== Caenorhabditis elegans dpy-6, DumPY: shorter than wild-type ==

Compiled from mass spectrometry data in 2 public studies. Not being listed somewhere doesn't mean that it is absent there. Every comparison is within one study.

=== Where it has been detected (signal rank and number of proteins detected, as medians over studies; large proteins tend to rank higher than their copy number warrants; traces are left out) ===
young adult	#2100 of 4900 (1 study)

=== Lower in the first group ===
UV-B (60 mJ/cm2, 6 h) vs mock treatment [whole L1 larvae of Caenorhabditis elegans (wild type N2)]: 5.8x (n=5)
UV-B (60 mJ/cm2, 6 h) vs mock treatment [whole L1 larvae of Caenorhabditis elegans lin-52(n771) mutants]: 6.1x (n=5)